# Protein content of membrane fractions from adult mouse brain (rows 1–393 of 3939)

Membrane fractions enriched in plasma membrane were prepared from adult mouse brains. In this study, such fractions were solubilized with a mild detergent and used as the starting material for affinity purifications of synaptic adhesion complexes, including neurexins, LAR-type receptor tyrosine phosphatases and the tetraspanins TMEM178A and TMEM178B.

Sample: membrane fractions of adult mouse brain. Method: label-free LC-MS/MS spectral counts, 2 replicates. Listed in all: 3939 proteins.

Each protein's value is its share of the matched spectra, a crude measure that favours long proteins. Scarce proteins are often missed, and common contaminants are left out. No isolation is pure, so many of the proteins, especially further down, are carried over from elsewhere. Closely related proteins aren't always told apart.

* Atp1a3, Sodium/potassium-transporting ATPase subunit alpha-3: 1.5%
* Atp5f1a, ATP synthase F(1) complex subunit alpha, mitochondrial: 0.91%
* Atp1a2, Sodium/potassium-transporting ATPase subunit alpha-2: 0.86%
* Sptan1, Spectrin alpha chain, non-erythrocytic 1: 0.81%
* Atp5f1b, ATP synthase F(1) complex catalytic subunit beta, mitochondrial: 0.79%
* Sptbn1, Spectrin beta chain, non-erythrocytic 1: 0.72%
* Tuba1b, Tubulin alpha-1B chain: 0.54%
* Slc25a4, ADP/ATP translocase 1: 0.52%
* Dync1h1, Cytoplasmic dynein 1 heavy chain 1: 0.5%
* Plec, Plectin: 0.49%
* TUBB, Tubulin beta chain: 0.47%
* Ank2, Ankyrin-2: 0.47%
* Atp2b2, Plasma membrane calcium-transporting ATPase 2: 0.45%
* Hk1, Hexokinase-1: 0.44%
* Slc1a2, Excitatory amino acid transporter 2: 0.43%
* Cnp, 2',3'-cyclic-nucleotide 3'-phosphodiesterase: 0.4%
* Ncam1, Neural cell adhesion molecule 1: 0.36%
* Stxbp1, Syntaxin-binding protein 1: 0.36%
* Bsn, Protein bassoon: 0.35%
* Atp1a1, Sodium/potassium-transporting ATPase subunit alpha-1: 0.33%
* Cltc, Clathrin heavy chain 1: 0.33%
* Itpr1, Inositol 1,4,5-trisphosphate-gated calcium channel ITPR1: 0.31%
* Macf1, Microtubule-actin cross-linking factor 1, isoforms 1/2/3/4: 0.3%
* ACTB, Actin, cytoplasmic 1: 0.29%
* Myo5a, Unconventional myosin-Va: 0.27%
* Ap2b1, AP-2 complex subunit beta: 0.26%
* Atp2a2, Sarcoplasmic/endoplasmic reticulum calcium ATPase 2: 0.26%
* Pclo, Protein piccolo: 0.25%
* Map1b, Microtubule-associated protein 1B: 0.25%
* Epb41l3, Band 4.1-like protein 3: 0.24%
* Syn1, Synapsin-1: 0.24%
* Map1a, Microtubule-associated protein 1A: 0.24%
* Ryr2, Ryanodine receptor 2: 0.23%
* Ap2a1, AP-2 complex subunit alpha-1: 0.23%
* Myh10, Myosin-10: 0.23%
* Nsf, Vesicle-fusing ATPase: 0.23%
* Cntn1, Contactin-1: 0.23%
* Gapdh, Glyceraldehyde-3-phosphate dehydrogenase: 0.23%
* Syngap1, Ras/Rap GTPase-activating protein SynGAP: 0.23%
* SYT1, Synaptotagmin-1: 0.22%
* Slc25a5, ADP/ATP translocase 2: 0.22%
* Immt, MICOS complex subunit Mic60: 0.21%
* Dst, Dystonin: 0.21%
* Ogdh, 2-oxoglutarate dehydrogenase complex component E1: 0.21%
* Hspd1, 60 kDa heat shock protein, mitochondrial: 0.2%
* Aldoa, Fructose-bisphosphate aldolase A: 0.2%
* Ndufs1, NADH-ubiquinone oxidoreductase 75 kDa subunit, mitochondrial: 0.2%
* Slc25a12, Electrogenic aspartate/glutamate antiporter SLC25A12, mitochondrial: 0.2%
* Map2, Microtubule-associated protein 2: 0.2%
* Glud1, Glutamate dehydrogenase 1, mitochondrial: 0.19%
* Ctnna2, Catenin alpha-2: 0.19%
* Slc12a5, Solute carrier family 12 member 5: 0.19%
* Map6, Microtubule-associated protein 6: 0.19%
* Atp6v1a, V-type proton ATPase catalytic subunit A: 0.18%
* Hspa8, Heat shock cognate 71 kDa protein: 0.18%
* Nefm, Neurofilament medium polypeptide: 0.18%
* PLP1, Myelin proteolipid protein: 0.18%
* Aco2, Aconitate hydratase, mitochondrial: 0.18%
* Srcin1, SRC kinase signaling inhibitor 1: 0.18%
* Lrp1, Prolow-density lipoprotein receptor-related protein 1: 0.18%
* Pi4ka, Phosphatidylinositol 4-kinase alpha: 0.17%
* Gnao1, Guanine nucleotide-binding protein G(o) subunit alpha: 0.17%
* Gnb1, Guanine nucleotide-binding protein G(I)/G(S)/G(T) subunit beta-1: 0.17%
* Rtn4, Reticulon-4: 0.17%
* Ckmt1, Creatine kinase U-type, mitochondrial: 0.17%
* Snap25, Synaptosomal-associated protein 25: 0.16%
* Gria2, Glutamate receptor 2: 0.16%
* Slc4a4, Electrogenic sodium bicarbonate cotransporter 1: 0.16%
* Dpysl2, Dihydropyrimidinase-related protein 2: 0.16%
* Fasn, Fatty acid synthase: 0.16%
* Gpd2, Glycerol-3-phosphate dehydrogenase, mitochondrial: 0.16%
* Sv2a, Synaptic vesicle glycoprotein 2A: 0.16%
* Sdha, Succinate dehydrogenase [ubiquinone] flavoprotein subunit, mitochondrial: 0.16%
* Slc1a3, Excitatory amino acid transporter 1: 0.16%
* Stx1b, Syntaxin-1B: 0.16%
* Nfasc, Neurofascin: 0.15%
* Dmxl2, DmX-like protein 2: 0.15%
* Atp2b1, Plasma membrane calcium-transporting ATPase 1: 0.15%
* Syn2, Synapsin-2: 0.15%
* Atp1b1, Sodium/potassium-transporting ATPase subunit beta-1: 0.15%
* Opa1, Dynamin-like GTPase OPA1, mitochondrial: 0.15%
* Nefh, Neurofilament heavy polypeptide: 0.15%
* Slc25a3, Solute carrier family 25 member 3: 0.14%
* Dlg2, Disks large homolog 2: 0.14%
* Nefl, Neurofilament light polypeptide: 0.14%
* Ina, Alpha-internexin: 0.14%
* Uqcrc1, Cytochrome b-c1 complex subunit 1, mitochondrial: 0.14%
* Ank1, Ankyrin-1: 0.14%
* Pde2a, cGMP-dependent 3',5'-cyclic phosphodiesterase: 0.14%
* Ctnnd2, Catenin delta-2: 0.14%
* AHCYL1, S-adenosylhomocysteine hydrolase-like protein 1: 0.14%
* Got2, Aspartate aminotransferase, mitochondrial: 0.13%
* Dpp6, A-type potassium channel modulatory protein DPP6: 0.13%
* Dlg4, Disks large homolog 4: 0.13%
* Gprin1, G protein-regulated inducer of neurite outgrowth 1: 0.13%
* Atp6v1b2, V-type proton ATPase subunit B, brain isoform: 0.13%
* Mdh2, Malate dehydrogenase, mitochondrial: 0.13%
* Pkm, Pyruvate kinase PKM: 0.13%
* Gnai2, Guanine nucleotide-binding protein G(i) subunit alpha-2: 0.13%
* Tomm70, Mitochondrial import receptor subunit TOM70: 0.13%
* Nckap1, Nck-associated protein 1: 0.13%
* Gpr158, Metabotropic glycine receptor: 0.13%
* Glg1, Golgi apparatus protein 1: 0.13%
* Cntnap1, Contactin-associated protein 1: 0.13%
* Scn2a, Sodium channel protein type 2 subunit alpha: 0.12%
* Mag, Myelin-associated glycoprotein: 0.12%
* Plxna4, Plexin-A4: 0.12%
* Ckap5, Cytoskeleton-associated protein 5: 0.12%
* Ckb, Creatine kinase B-type: 0.12%
* Ptprd, Receptor-type tyrosine-protein phosphatase delta: 0.12%
* Myh14, Myosin-14: 0.12%
* Hsp90b1, Endoplasmin: 0.12%
* Vdac2, Non-selective voltage-gated ion channel VDAC2: 0.12%
* Myo18a, Unconventional myosin-XVIIIa: 0.12%
* Ctnnb1, Catenin beta-1: 0.12%
* Lrpprc, Leucine-rich PPR motif-containing protein, mitochondrial: 0.12%
* Epb41l2, Band 4.1-like protein 2: 0.12%
* Ap2a2, AP-2 complex subunit alpha-2: 0.12%
* Slc8a2, Sodium/calcium exchanger 2: 0.12%
* Erc2, ERC protein 2: 0.12%
* Nf1, Neurofibromin: 0.12%
* Abat, 4-aminobutyrate aminotransferase, mitochondrial: 0.12%
* Rtn3, Reticulon-3: 0.12%
* Plcb1, 1-phosphatidylinositol 4,5-bisphosphate phosphodiesterase beta-1: 0.12%
* Cs, Citrate synthase, mitochondrial: 0.12%
* Eef1a1, Elongation factor 1-alpha 1: 0.12%
* Hspa5, Endoplasmic reticulum chaperone BiP: 0.12%
* Synj1, Synaptojanin-1: 0.12%
* Acsl6, Long-chain-fatty-acid--CoA ligase 6: 0.12%
* Myh9, Myosin-9: 0.12%
* Syne1, Nesprin-1: 0.12%
* Cit, Citron Rho-interacting kinase: 0.11%
* Aak1, AP2-associated protein kinase 1: 0.11%
* Myo1d, Unconventional myosin-Id: 0.11%
* Gls, Glutaminase kidney isoform, mitochondrial: 0.11%
* Pc, Pyruvate carboxylase, mitochondrial: 0.11%
* Ap2m1, AP-2 complex subunit mu: 0.11%
* Pygb, Glycogen phosphorylase, brain form: 0.11%
* Uqcrc2, Cytochrome b-c1 complex subunit 2, mitochondrial: 0.11%
* Pfkm, ATP-dependent 6-phosphofructokinase, muscle type: 0.11%
* Nptn, Neuroplastin: 0.11%
* Nrxn1, Neurexin-1: 0.11%
* Septin11, Septin-11: 0.11%
* Spta1, Spectrin alpha chain, erythrocytic 1: 0.11%
* Hyou1, Hypoxia up-regulated protein 1: 0.11%
* Atp8a1, Phospholipid-transporting ATPase IA: 0.11%
* Myo6, Unconventional myosin-VI: 0.11%
* Lrrc7, Leucine-rich repeat-containing protein 7: 0.1%
* Sbf1, Myotubularin-related protein 5: 0.1%
* Uba1, Ubiquitin-like modifier-activating enzyme 1: 0.1%
* Plxna1, Plexin-A1: 0.1%
* Trio, Triple functional domain protein: 0.1%
* Atp5pb, ATP synthase peripheral stalk subunit b, mitochondrial: 0.1%
* Atp6v0a1, V-type proton ATPase 116 kDa subunit a 1: 0.1%
* Ganab, Neutral alpha-glucosidase AB: 0.1%
* Tubb2a, Tubulin beta-2A chain: 0.1%
* Stx1a, Syntaxin-1A: 0.1%
* Shank3, SH3 and multiple ankyrin repeat domains protein 3: 0.1%
* Nomo1, BOS complex subunit NOMO1: 0.1%
* Canx, Calnexin: 0.1%
* Nrxn3, Neurexin-3: 0.1%
* Ktn1, Kinectin: 0.1%
* Septin7, Septin-7: 0.1%
* Hspa9, Stress-70 protein, mitochondrial: 0.1%
* Pdha1, Pyruvate dehydrogenase E1 component subunit alpha, somatic form, mitochondrial: 0.1%
* Hsp90aa1, Heat shock protein HSP 90-alpha: 0.1%
* Ndufs2, NADH dehydrogenase [ubiquinone] iron-sulfur protein 2, mitochondrial: 0.099%
* Ncam2, Neural cell adhesion molecule 2: 0.097%
* Map4, Microtubule-associated protein 4: 0.097%
* Dctn1, Dynactin subunit 1: 0.097%
* Atp2b4, Plasma membrane calcium-transporting ATPase 4: 0.096%
* Ndufv1, NADH dehydrogenase [ubiquinone] flavoprotein 1, mitochondrial: 0.096%
* Add1, Alpha-adducin: 0.095%
* Baiap2, BAR/IMD domain-containing adapter protein 2: 0.095%
* Clasp2, CLIP-associating protein 2: 0.094%
* Dlat, Dihydrolipoyllysine-residue acetyltransferase component of pyruvate dehydrogenase complex, mitochondrial: 0.094%
* Slc3a2, Amino acid transporter heavy chain SLC3A2: 0.094%
* Sv2b, Synaptic vesicle glycoprotein 2B: 0.094%
* Tln2, Talin-2: 0.094%
* Atp5f1c, ATP synthase F(1) complex subunit gamma, mitochondrial: 0.093%
* Slc4a10, Sodium-driven chloride bicarbonate exchanger: 0.093%
* Pdia3, Protein disulfide-isomerase A3: 0.093%
* Plxnb1, Plexin-B1: 0.092%
* Sirt2, NAD-dependent protein deacetylase sirtuin-2: 0.091%
* Gabbr1, Gamma-aminobutyric acid type B receptor subunit 1: 0.091%
* Shank1, SH3 and multiple ankyrin repeat domains protein 1: 0.091%
* Camk2b, Calcium/calmodulin-dependent protein kinase type II subunit beta: 0.091%
* Grin2b, Glutamate receptor ionotropic, NMDA 2B: 0.09%
* Snap91, Clathrin coat assembly protein AP180: 0.09%
* Mapt, Microtubule-associated protein tau: 0.09%
* Dld, Dihydrolipoyl dehydrogenase, mitochondrial: 0.089%
* Cntnap2, Contactin-associated protein-like 2: 0.089%
* Pkp4, Plakophilin-4: 0.089%
* Nnt, NAD(P) transhydrogenase, mitochondrial: 0.089%
* Cacna2d1, Voltage-dependent calcium channel subunit alpha-2/delta-1: 0.088%
* Calr, Calreticulin: 0.088%
* Uggt1, UDP-glucose:glycoprotein glucosyltransferase 1: 0.088%
* Cand1, Cullin-associated NEDD8-dissociated protein 1: 0.088%
* Rapgef4, Rap guanine nucleotide exchange factor 4: 0.088%
* Tenm4, Teneurin-4: 0.087%
* Ptprs, Receptor-type tyrosine-protein phosphatase S: 0.087%
* Vcp, Transitional endoplasmic reticulum ATPase: 0.086%
* Prkar2b, cAMP-dependent protein kinase type II-beta regulatory subunit: 0.086%
* Gdi1, Rab GDP dissociation inhibitor alpha: 0.086%
* Eef2, Elongation factor 2: 0.086%
* Vps13a, Intermembrane lipid transfer protein VPS13A: 0.086%
* Actn1, Alpha-actinin-1: 0.086%
* Sacs, Sacsin: 0.085%
* Nrcam, Neuronal cell adhesion molecule: 0.085%
* Camk2a, Calcium/calmodulin-dependent protein kinase type II subunit alpha: 0.084%
* Rock2, Rho-associated protein kinase 2: 0.084%
* Glul, Glutamine synthetase: 0.084%
* Atp6v1h, V-type proton ATPase subunit H: 0.084%
* Septin5, Septin-5: 0.084%
* Iqsec2, IQ motif and SEC7 domain-containing protein 2: 0.083%
* Iars2, Isoleucine--tRNA ligase, mitochondrial: 0.083%
* Gnb2, Guanine nucleotide-binding protein G(I)/G(S)/G(T) subunit beta-2: 0.083%
* Cyfip2, Cytoplasmic FMR1-interacting protein 2: 0.082%
* Slc12a2, Solute carrier family 12 member 2: 0.081%
* Stxbp5, Syntaxin-binding protein 5: 0.081%
* Vdac3, Non-selective voltage-gated ion channel VDAC3: 0.081%
* Dock9, Dedicator of cytokinesis protein 9: 0.081%
* Cacna1a, Voltage-dependent P/Q-type calcium channel subunit alpha-1A: 0.081%
* Icam5, Intercellular adhesion molecule 5: 0.081%
* Snd1, Staphylococcal nuclease domain-containing protein 1: 0.08%
* Rims1, Regulating synaptic membrane exocytosis protein 1: 0.08%
* Gria3, Glutamate receptor 3: 0.08%
* Pfkp, ATP-dependent 6-phosphofructokinase, platelet type: 0.08%
* Aldh5a1, Succinate-semialdehyde dehydrogenase, mitochondrial: 0.079%
* Cacna1e, Voltage-dependent R-type calcium channel subunit alpha-1E: 0.079%
* Stxbp5l, Syntaxin-binding protein 5-like: 0.079%
* Adcy9, Adenylate cyclase type 9: 0.079%
* Ppp2r1a, Serine/threonine-protein phosphatase 2A 65 kDa regulatory subunit A alpha isoform: 0.079%
* Idh3a, Isocitrate dehydrogenase [NAD] subunit alpha, mitochondrial: 0.078%
* Bltp1, Bridge-like lipid transfer protein family member 1: 0.078%
* Hspa12a, Heat shock 70 kDa protein 12A: 0.078%
* Lsamp, Limbic system-associated membrane protein: 0.078%
* Grm3, Metabotropic glutamate receptor 3: 0.078%
* Rtn1, Reticulon-1: 0.078%
* Hadha, Trifunctional enzyme subunit alpha, mitochondrial: 0.078%
* Farp1, FERM, ARHGEF and pleckstrin domain-containing protein 1: 0.078%
* TUBB3, Tubulin beta-3 chain: 0.077%
* Itsn1, Intersectin-1: 0.077%
* Cyfip1, Cytoplasmic FMR1-interacting protein 1: 0.077%
* Caskin1, Caskin-1: 0.077%
* Oxct1, Succinyl-CoA:3-ketoacid coenzyme A transferase 1, mitochondrial: 0.077%
* L1cam, Neural cell adhesion molecule L1: 0.077%
* Eno1, Alpha-enolase: 0.076%
* Rrbp1, Ribosome-binding protein 1: 0.076%
* Shank2, SH3 and multiple ankyrin repeat domains protein 2: 0.076%
* Cntn2, Contactin-2: 0.076%
* Samm50, Sorting and assembly machinery component 50 homolog: 0.075%
* Cdc42bpb, Serine/threonine-protein kinase MRCK beta: 0.075%
* Wdr7, WD repeat-containing protein 7: 0.075%
* Acsbg1, Long-chain-fatty-acid--CoA ligase ACSBG1: 0.075%
* Hsd17b4, Peroxisomal multifunctional enzyme type 2: 0.074%
* Hspa4, Heat shock 70 kDa protein 4: 0.073%
* Acly, ATP-citrate synthase: 0.073%
* Dlg1, Disks large homolog 1: 0.073%
* Lonp1, Lon protease homolog, mitochondrial: 0.073%
* Sucla2, Succinate--CoA ligase [ADP-forming] subunit beta, mitochondrial: 0.073%
* Gap43, Neuromodulin: 0.072%
* Bin1, Myc box-dependent-interacting protein 1: 0.072%
* Septin4, Septin-4: 0.072%
* Slc8a1, Sodium/calcium exchanger 1: 0.072%
* Dlst, Dihydrolipoyllysine-residue succinyltransferase component of 2-oxoglutarate dehydrogenase complex, mitochondrial: 0.072%
* Cask, Peripheral plasma membrane protein CASK: 0.072%
* Epha4, Ephrin type-A receptor 4: 0.072%
* Cadps, Calcium-dependent secretion activator 1: 0.071%
* Hcn2, Potassium/sodium hyperpolarization-activated cyclic nucleotide-gated channel 2: 0.071%
* Pdhb, Pyruvate dehydrogenase E1 component subunit beta, mitochondrial: 0.07%
* Daam1, Disheveled-associated activator of morphogenesis 1: 0.07%
* P4hb, Protein disulfide-isomerase: 0.07%
* Adam23, Disintegrin and metalloproteinase domain-containing protein 23: 0.07%
* Vamp2, Vesicle-associated membrane protein 2: 0.069%
* Gja1, Gap junction alpha-1 protein: 0.069%
* Afg3l2, Mitochondrial inner membrane m-AAA protease component AFG3L2: 0.069%
* Dnm3, Dynamin-3: 0.069%
* Nbea, Neurobeachin: 0.069%
* Sirpa, Tyrosine-protein phosphatase non-receptor type substrate 1: 0.069%
* Atp1b2, Sodium/potassium-transporting ATPase subunit beta-2: 0.068%
* RAB3A, Ras-related protein Rab-3A: 0.068%
* Slc6a11, Sodium- and chloride-dependent GABA transporter 3: 0.068%
* Letm1, Mitochondrial proton/calcium exchanger protein: 0.068%
* KIF2A, Kinesin-like protein KIF2A: 0.068%
* Plxnb2, Plexin-B2: 0.068%
* Adam22, Disintegrin and metalloproteinase domain-containing protein 22: 0.067%
* Emc1, ER membrane protein complex subunit 1: 0.067%
* Arhgef2, Rho guanine nucleotide exchange factor 2: 0.067%
* Cadm3, Cell adhesion molecule 3: 0.067%
* Ap1b1, AP-1 complex subunit beta-1: 0.067%
* Eea1, Early endosome antigen 1: 0.067%
* Sipa1l1, Signal-induced proliferation-associated 1-like protein 1: 0.067%
* Usp9x, Ubiquitin carboxyl-terminal hydrolase 9X: 0.066%
* Cadm2, Cell adhesion molecule 2: 0.066%
* Igsf8, Immunoglobulin superfamily member 8: 0.066%
* Skt, Sickle tail protein: 0.066%
* Adgrl3, Adhesion G protein-coupled receptor L3: 0.066%
* Unc13a, Protein unc-13 homolog A: 0.066%
* Cyc1, Cytochrome c1, heme protein, mitochondrial: 0.066%
* Itgav, Integrin alpha-V: 0.066%
* Atp5po, ATP synthase peripheral stalk subunit OSCP, mitochondrial: 0.066%
* Anks1b, Ankyrin repeat and sterile alpha motif domain-containing protein 1B: 0.066%
* Tufm, Elongation factor Tu, mitochondrial: 0.066%
* Acat1, Acetyl-CoA acetyltransferase, mitochondrial: 0.065%
* Mpp2, MAGUK p55 subfamily member 2: 0.065%
* Gabbr2, Gamma-aminobutyric acid type B receptor subunit 2: 0.064%
* Atl1, Atlastin-1: 0.064%
* Tjp2, Tight junction protein 2: 0.064%
* Synpo, Synaptopodin: 0.064%
* Ndufa10, NADH dehydrogenase [ubiquinone] 1 alpha subcomplex subunit 10, mitochondrial: 0.064%
* Sorl1, Sortilin-related receptor: 0.064%
* Dlg3, Disks large homolog 3: 0.064%
* Camkv, CaM kinase-like vesicle-associated protein: 0.063%
* Ctnnd1, Catenin delta-1: 0.063%
* Septin8, Septin-8: 0.063%
* Slc4a1, Band 3 anion transport protein: 0.063%
* Napb, Beta-soluble NSF attachment protein: 0.063%
* Atp9a, Probable phospholipid-transporting ATPase IIA: 0.063%
* Por, NADPH--cytochrome P450 reductase: 0.062%
* Slc25a22, Mitochondrial glutamate carrier 1: 0.062%
* Ppfia3, Liprin-alpha-3: 0.062%
* Flot1, Flotillin-1: 0.062%
* Usp5, Ubiquitin carboxyl-terminal hydrolase 5: 0.062%
* Pde10a, cAMP and cAMP-inhibited cGMP 3',5'-cyclic phosphodiesterase 10A: 0.062%
* Adcy5, Adenylate cyclase type 5: 0.062%
* Iqsec1, IQ motif and SEC7 domain-containing protein 1: 0.062%
* Dip2b, Disco-interacting protein 2 homolog B: 0.062%
* Ubr4, E3 ubiquitin-protein ligase UBR4: 0.062%
* Mfn2, Mitofusin-2: 0.061%
* Grin1, Glutamate receptor ionotropic, NMDA 1: 0.061%
* Psd3, PH and SEC7 domain-containing protein 3: 0.061%
* Ntm, Neurotrimin: 0.061%
* Mthfd1l, Monofunctional C1-tetrahydrofolate synthase, mitochondrial: 0.061%
* Eprs1, Bifunctional glutamate/proline--tRNA ligase: 0.061%
* Mink1, Misshapen-like kinase 1: 0.061%
* Nlgn2, Neuroligin-2: 0.061%
* Sfxn3, Sideroflexin-3: 0.061%
* Cacna2d2, Voltage-dependent calcium channel subunit alpha-2/delta-2: 0.061%
* Ndufa9, NADH dehydrogenase [ubiquinone] 1 alpha subcomplex subunit 9, mitochondrial: 0.061%
* Ptpra, Receptor-type tyrosine-protein phosphatase alpha: 0.061%
* Alcam, CD166 antigen: 0.061%
* Dock4, Dedicator of cytokinesis protein 4: 0.061%
* Tjp1, Tight junction protein 1: 0.061%
* Tfrc, Transferrin receptor protein 1: 0.06%
* Palm, Paralemmin-1: 0.06%
* Tnr, Tenascin-R: 0.06%
* Alb, Albumin: 0.06%
* Hsp90ab1, Heat shock protein HSP 90-beta: 0.06%
* Pacsin1, Protein kinase C and casein kinase substrate in neurons protein 1: 0.06%
* Septin6, Septin-6: 0.06%
* Slc17a6, Vesicular glutamate transporter 2: 0.06%
* Pygm, Glycogen phosphorylase, muscle form: 0.059%
* Dagla, Diacylglycerol lipase-alpha: 0.059%
* Grin2a, Glutamate receptor ionotropic, NMDA 2A: 0.059%
* Ckap4, Cytoskeleton-associated protein 4: 0.059%
* Dpp10, Inactive dipeptidyl peptidase 10: 0.059%
* Sorbs2, Sorbin and SH3 domain-containing protein 2: 0.059%
* Mtor, Serine/threonine-protein kinase mTOR: 0.059%
* GRIA4, Glutamate receptor 4: 0.059%
* Lgi1, Leucine-rich glioma-inactivated protein 1: 0.058%
* Uqcrfs1, Cytochrome b-c1 complex subunit Rieske, mitochondrial: 0.058%
* Rpl4, Large ribosomal subunit protein uL4: 0.058%
* Mtco2, Cytochrome c oxidase subunit 2: 0.058%
* Akap5, A-kinase anchor protein 5: 0.058%
* Dnm1l, Dynamin-1-like protein: 0.058%
* Clip2, CAP-Gly domain-containing linker protein 2: 0.058%
* Dclk1, Serine/threonine-protein kinase DCLK1: 0.058%
* Grid2, Glutamate receptor ionotropic, delta-2: 0.058%
* Gk, Glycerol kinase: 0.058%
* Gpm6a, Neuronal membrane glycoprotein M6-a: 0.057%
* Plxnc1, Plexin-C1: 0.057%
* Grm2, Metabotropic glutamate receptor 2: 0.057%
* Slc25a11, Mitochondrial 2-oxoglutarate/malate carrier protein: 0.057%
* Mtch2, Mitochondrial carrier homolog 2: 0.057%
* Cacna2d3, Voltage-dependent calcium channel subunit alpha-2/delta-3: 0.057%
* Hspa4l, Heat shock 70 kDa protein 4L: 0.057%
* Gna13, Guanine nucleotide-binding protein subunit alpha-13: 0.056%
* Tln1, Talin-1: 0.056%
* Npepps, Puromycin-sensitive aminopeptidase: 0.056%
* Anxa6, Annexin A6: 0.056%
* Kcnma1, Calcium-activated potassium channel subunit alpha-1: 0.056%
* Ttc7b, Tetratricopeptide repeat protein 7B: 0.056%
* Chl1, Neural cell adhesion molecule L1-like protein: 0.055%
* Tkt, Transketolase: 0.055%
* Atp6v1c1, V-type proton ATPase subunit C 1: 0.055%
* Kalrn, Kalirin: 0.055%
* Grm5, Metabotropic glutamate receptor 5: 0.055%
* Dock1, Dedicator of cytokinesis protein 1: 0.055%
* Cadm4, Cell adhesion molecule 4: 0.055%
* Aldh1l1, Cytosolic 10-formyltetrahydrofolate dehydrogenase: 0.055%
* Rasa3, Ras GTPase-activating protein 3: 0.055%
* Tenm1, Teneurin-1: 0.055%

Sodium/potassium ATPase subunits top the list: the neuronal alpha-3 and the mainly astrocytic alpha-2. They are joined by spectrins, ankyrin-2 and the presynaptic scaffolds bassoon and piccolo. The astrocytic glutamate transporter Slc1a2 and the myelin enzyme CNP are also near the top, so glial and myelin membranes contribute alongside neurons, and abundant mitochondrial proteins show that the fraction is not pure plasma membrane.